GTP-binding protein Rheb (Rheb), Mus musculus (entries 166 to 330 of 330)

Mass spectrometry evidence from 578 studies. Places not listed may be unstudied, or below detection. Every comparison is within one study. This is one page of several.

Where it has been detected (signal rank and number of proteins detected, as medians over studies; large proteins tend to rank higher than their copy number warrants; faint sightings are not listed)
- spinal cord | no. 1800 of 3400 (4 studies, 1700 to 2200)
- B16 cells | no. 2400 of 5600 (1 study)
- rectus femoris muscle | no. 1600 of 2700 (1 study)
- CD8+ T cells | no. 2600 of 6700 (11 studies, middle half 2100 to 3300)
- glomerular endothelial cells | no. 2000 of 4000 (1 study)
- 3T3-L1 adipocytes | no. 1700 of 3000 (1 study)
- left atrium | no. 2300 of 5300 (2 studies, 2100 to 2600)
- BV-2 cells | no. 2500 of 6200 (3 studies, 1600 to 3700)
- pre-B cells | no. 1800 of 3000 (2 studies, 1500 to 2000)
- MII oocytes | no. 2300 of 5200 (2 studies, 2100 to 2600)
- cortical cultures (Mus musculus with Human alphaherpesvirus 1) | no. 2100 of 4100 (1 study)
- iKras PDAC cells | no. 2300 of 5100 (1 study)
- Hoxb8-derived neutrophils | no. 2000 of 3900 (1 study)
- aorta | no. 2200 of 4400 (3 studies, 2100 to 2700)
- forearm bone | no. 2600 of 6400 (1 study)
- pelvis | no. 2600 of 6100 (1 study)
- pluripotent stem cells | no. 2800 of 7000 (1 study)
- cancer-associated fibroblasts | no. 2500 of 5500 (1 study)
- AML12 cells | no. 2200 of 4100 (3 studies, 1800 to 2600)
- late 1-cell embryo | no. 2500 of 5200 (2 studies, 2200 to 2700)
- B16-F10 cells | no. 2900 of 7400 (1 study)
- neural stem cells | no. 2200 of 4000 (3 studies, 2000 to 4800)
- liver | no. 2600 of 5600 (53 studies, middle half 2100 to 3000)
- osteoclasts | no. 2000 of 3400 (1 study)
- glomerulus | no. 2500 of 5100 (4 studies, 1700 to 3800)
- late 2-cell embryo | no. 2500 of 5200 (2 studies, 2300 to 2800)
- calvaria | no. 2400 of 4600 (1 study)
- bone marrow neutrophils | no. 2200 of 4000 (3 studies, 2100 to 2500)
- colon epithelium (Mus musculus with Citrobacter rodentium) | no. 2800 of 6300 (1 study)
- peripheral nerve | no. 1900 of 2900 (1 study)
- jejunum | no. 2600 of 5400 (3 studies, 2500 to 3900)
- hippocampal CA pyramidal cell layer | no. 2200 of 3800 (1 study)
- CD4+ T cells | no. 3000 of 7100 (6 studies, 1800 to 3700)
- stomach | no. 3100 of 7700 (3 studies, 1800 to 3400)
- large intestine | no. 3100 of 7300 (1 study)
- cortical cultures | no. 2300 of 4200 (1 study)
- fetal liver HSPCs | no. 2200 of 3800 (1 study)
- mesangial cells | no. 2100 of 3500 (1 study)
- T cells | no. 3000 of 6800 (2 studies, 2900 to 3100)
- blood myeloid cells | no. 2800 of 6000 (1 study)
- retinal progenitor cells | no. 2500 of 4700 (1 study)
- Hoxb8 progenitor cells | no. 2500 of 4800 (1 study)
- MIN6 cells | no. 3400 of 8300 (1 study)
- kidney tubules | no. 2900 of 6100 (2 studies)
- spleen B cells | no. 2900 of 5900 (2 studies, 2400 to 3400)
- B cells | no. 3100 of 6800 (2 studies, 2800 to 3300)
- blood progenitor cells | no. 3400 of 8300 (1 study)
- T-cell blasts | no. 2400 of 4100 (1 study)
- femur | no. 3000 of 6200 (1 study)
- bone marrow pro/pre-B cells | no. 2400 of 4200 (1 study)
- peritoneal exudate cells | no. 2600 of 4700 (1 study)
- gastruloids | no. 2700 of 5000 (1 study)
- cytotoxic T cells | no. 3100 of 6600 (5 studies, 2600 to 3200)
- gastrocnemius muscle | no. 2500 of 4100 (3 studies, 2300 to 2500)
- embryonic stem cells | no. 2700 of 5000 (24 studies, middle half 2200 to 3100)
- cortical GFP-negative cells | no. 2200 of 3200 (1 study)
- N9 microglia | no. 3100 of 6300 (1 study)
- naive CD8+ T cells | no. 2700 of 4700 (2 studies, 1800 to 3500)
- small intestine | no. 3100 of 6000 (2 studies, 2600 to 3500)
- dentate gyrus | no. 2400 of 3800 (2 studies, 1700 to 3200)
- colon epithelial cells | no. 3000 of 5800 (4 studies, 1600 to 3700)
- neocortex | no. 2800 of 5100 (1 study)
- γδT17 cells | no. 3100 of 6100 (1 study)
- Ba/F3 cells | no. 2900 of 5300 (2 studies, 2800 to 3100)
- kidney glomerulus | no. 3800 of 8800 (1 study)
- activated B cells | no. 3600 of 7800 (2 studies, 3200 to 3900)
- full-grown oocytes | no. 2400 of 3400 (1 study)
- cortical neurons (Mus musculus with West Nile virus) | no. 2800 of 4800 (1 study)
- sperm | no. 2800 of 4600 (2 studies, 2700 to 2800)
- oocytes | no. 2500 of 3700 (3 studies, 1900 to 3300)
- preCFU-E bone marrow progenitors | no. 2700 of 4400 (1 study)
- head | no. 3100 of 5800 (1 study)
- back skin | no. 2500 of 3600 (1 study)
- preMegE bone marrow progenitors | no. 2800 of 4200 (1 study)
- liver endothelial cells | no. 2700 of 4100 (1 study)
- hepatoma cells | no. 4000 of 8600 (1 study)
- primary myoblasts | no. 3400 of 6000 (1 study)
- activated splenocytes | no. 3200 of 5000 (1 study)
- lymph node T cells | no. 3700 of 7000 (1 study)
- proximal colon | no. 3500 of 5900 (1 study)
- distal colon | no. 3600 of 6000 (1 study)
- diaphragm | no. 3600 of 6100 (1 study)
- podocytes | no. 3400 of 5500 (2 studies, 2200 to 4600)
- ileum | no. 3600 of 6100 (1 study)
- intestinal organoids | no. 3400 of 5300 (2 studies, 3200 to 3600)
- marginal zone B cells | no. 3300 of 4900 (1 study)
- splenic marginal zone B cells | no. 3300 of 4900 (1 study)
- intestinal epithelial cells | no. 4200 of 7300 (1 study)
- E0771 cells | no. 4100 of 6000 (1 study)

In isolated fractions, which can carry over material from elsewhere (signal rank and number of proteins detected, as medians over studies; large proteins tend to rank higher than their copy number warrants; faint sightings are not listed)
- brain microvessels, microvascular fragments | no. 410 of 9100 (1 study)
- cortical neuron neurites, neurites | no. 560 of 4500 (1 study)
- T-cell blasts, exosomes | no. 540 of 3100 (1 study)
- T-cell blasts, T-cell immunological synaptosomes | no. 660 of 3300 (1 study)
- dermal microvascular endothelial cells, extracellular vesicles | no. 660 of 3300 (1 study)
- mesothelial cells, cytosol | no. 740 of 4200 (1 study)
- cortical neuron soma, soma | no. 1000 of 5800 (1 study)
- hippocampus, cytosol | no. 1200 of 7800 (1 study)
- cerebral cortex, synaptoneurosomes | no. 1300 of 8600 (1 study)
- brain, synaptic vesicles | no. 790 of 3100 (1 study)
- C2C12 cells, cytoplasm | no. 1200 of 6900 (1 study)
- frontal cortex, synaptosomes | no. 820 of 3000 (1 study)
- cerebral cortex, cytosol | no. 1400 of 8200 (1 study)
- heart left ventricle, soluble fraction | no. 1100 of 5500 (1 study)
- small intestinal epithelial cells, cytosol | no. 1100 of 4900 (1 study)
- brain endothelial cells, extracellular vesicles | no. 1100 of 4900 (1 study)
- inferior colliculus, synaptosome-enriched P2 fraction | no. 1100 of 4700 (1 study)
- cerebral cortex, synaptosomes | no. 1600 of 8100 (1 study)
- brain, extracellular vesicles | no. 1100 of 3700 (1 study)
- striatum, synaptosomes | no. 1600 of 7800 (1 study)
- hippocampus, synaptosomes | no. 1500 of 6600 (2 studies, 1400 to 1600)
- bone marrow, cytoplasm | no. 1700 of 8000 (1 study)
- mesothelial cells, membranes | no. 1700 of 6000 (1 study)

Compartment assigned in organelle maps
- actin cytoskeleton | E14TG2a cells
- nucleus (UniProt gives endomembrane system and lysosome) | liver

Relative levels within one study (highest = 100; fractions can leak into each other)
- brain 100, kidney 43, liver 36
- MII oocytes 100, late 1-cell embryo 95, late 2-cell embryo 91, 4-cell embryo 85, down to morula 43
- tendon 100, muscle-tendon junction 57, skeletal muscle 39
- cultured microglia 100, BV-2 cells 45, microglia 32
- brain 100, kidney 53, liver 42
- brain 100, gonadal adipose tissue 67, subcutaneous white adipose tissue 60, spleen 42, down to skeletal muscle 26
- fractions of 4T1 cells: small extracellular vesicles 100, blebbisomes 75, large extracellular vesicles 74, motile vesicles 28, down to 2800 g pellet 18

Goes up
- primary B cells from mouse lymph nodes, activated in culture | rapamycin vs no rapamycin, both with anti-IgM + anti-CD40 + IL-4 | 1.7× (n=3)
- primary B cells from mouse lymph nodes | activated vs naive | 1.6× (n=3)
- CD8+ T cells from wild-type mice | CD3/CD28 stimulation for 48 h vs not stimulated, Foxk1 knockout | 1.8× (n=4)
- EpCAM+ colonic epithelial cells sorted from distal colon of C57BL/6 mice | C. rodentium-attached vs non-attached cells, wild-type infection at 6 dpi | 1.4× (n=3)
- EpCAM+ colonic epithelial cells sorted from distal colon of C57BL/6 mice | C. rodentium-attached vs non-attached cells, CRM12 infection at 6 dpi | 1.4× (n=3)
- mouse embryonic stem cells (E14TG2a) differentiated towards epiblast-like cells | 72 h of epiblast-like cell induction vs untreated | 1.5× (n=4)
- epiblast-like cells differentiated for 48 h from mouse J1 embryonic stem cells vs naive mouse J1 embryonic stem cells cultured in 2i/LIF | epiblast-like cells (48 h differentiation) vs naive embryonic stem cells, both wild type | 1.6× (n=3)
- Slc33a1 knockout KPK mouse lung cancer cells | Slc33a1 knockout with empty vector vs Slc33a1 cDNA add-back | 1.4× (n=3)
- cytoplasmic fraction of livers from 3-month-old C57BL/6 mice | hepatocyte-specific Atg7 knockout vs control | 1.8×
- cytoplasmic fraction of livers from 3-month-old C57BL/6 mice | hepatocyte Atg7 knockout with p62 S351A vs control | 1.6×
- mouse MBEC4 brain microvascular endothelial cells | low arginine vs normal arginine medium, both with DMSO | 1.6× (n=3)
- pancreatic islets of female mice | beta-cell Vps41 knockout vs floxed control | 1.6× (n=3)
- subcutaneous white adipose tissue of adult male C57BL/6 mice | high-fat diet in low responders vs control diet | 1.7× (n=5)

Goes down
- primary B cells from mouse lymph nodes, activated in culture | LPS + IL-4 stimulation vs naive | 2× (n=3)
- mouse Ba/F3 cells expressing FLT3-ITD with the insertion in the juxtamembrane domain | quizartinib (24 h) vs untreated | 1.6× (n=4)
- membrane fraction of bone marrow cells from INR leukemic mice cultured ex vivo | methyl beta-cyclodextrin (6 h) vs vehicle | 1.6× (n=3)
- myelin purified from brains of mice | Fa2h knockout vs wild type, at 13 months of age | 1.3× (n=3)
- C2C12 mouse myoblast cells | Zbed6 knockout vs wild type | 1.6×
- EpCAM+ colonic epithelial cells sorted from distal colon of C57BL/6 mice | wild-type C. rodentium-attached cells (6 dpi) vs uninfected | 1.6× (n=3)
- EpCAM+ colonic epithelial cells sorted from distal colon of C57BL/6 mice | CRM12 C. rodentium-attached cells (6 dpi) vs uninfected | 1.6× (n=3)
- mouse embryonic fibroblasts and early iPSC colonies during reprogramming with Yamanaka factors | CYLD-deficient vs wild-type, day 3 of reprogramming | 1.9× (n=3)
- kidney of male mice | ischemia-reperfusion injury vs sham, both on methionine-deprived diet | 1.6× (n=3)
- liver of female Lal-/- (lysosomal acid lipase-deficient) mice | lanifibranor (30 mg/kg, 21 days) vs vehicle | 1.5× (n=4)
- allograft tumors of mouse melanoma cells grown in C57BL/6 mice | Ndufs4 knockout vs non-targeting control | 1.3× (n=4)

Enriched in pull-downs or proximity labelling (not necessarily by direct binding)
- streptavidin pull-downs of biotinylated proteins from isolated cortical blood vessels of adult mice with astrocyte-specific AAV expression | astrocyte TurboID endfoot pull-down vs tdTomato control pull-down, both LPS-injected | 3.8× (n=3)
- BioID streptavidin pull-downs from cultured mouse cortical neurons | RHEB BioID pull-down vs luciferase BioID control | 2.8× (n=3)
- anti-HA lysosome immunoprecipitates from mouse Neuro-2a neuroblastoma cells | TMEM192-3xHA anti-HA LysoIP vs untagged background, cells expressing human APOE3 | 9.5× (n=3)
- anti-HA lysosome immunoprecipitates from mouse Neuro-2a neuroblastoma cells | TMEM192-3xHA anti-HA LysoIP vs untagged background, cells expressing human APOE4 | 390× (n=3)

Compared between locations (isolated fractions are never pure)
- extracellular vesicles from mouse 4T1 breast cancer cells | MoVes vs small EVs | 3.2× lower (n=3)
- extracellular vesicles from mouse 4T1 breast cancer cells | MoVes vs large EVs | 3.1× lower (n=3)
- Mus musculus | brain capillary fraction vs whole brain lysate | 5.2× lower (n=4)
- Mus musculus | isolated brain endothelial cells vs full brain tissue | 1.6× lower (n=4)
- Mus musculus | cTECs vs mTECs | 1.3× higher (n=3)
- Mus musculus | kidney vs brain | 2.3× lower (n=2)
- Mus musculus | kidney vs brain | 1.9× lower (n=2)
- Mus musculus | liver vs brain | 2.8× lower (n=2)
- Mus musculus | liver vs brain | 2.4× lower (n=2)
- Mus musculus | sorted mast cells vs total peritoneal exudate cells | 2.2× higher (n=6)
- Mus musculus T-cell blasts | TIS vs parental cell lysate | 14× higher (n=3)
- Mus musculus T-cell blasts | exosomes vs parental cell lysate | 21× higher (n=3)
- Mus musculus T-cell blasts | TIS vs parental cell lysate | 23× higher (n=3)
- Mus musculus T-cell blasts | exosomes vs parental cell lysate | 8.4× higher (n=3)
- soleus muscle of mice, dissected into parts | tendon vs central muscle | 2.6× higher (n=4)

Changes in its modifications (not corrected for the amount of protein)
- S130 phosphorylation (Q921J2): quiescent primary lung fibroblasts from mice, grown to confluence in culture | 32 °C vs 37 °C, both in 350 mOsm/l medium | 1.6× lower (n=2)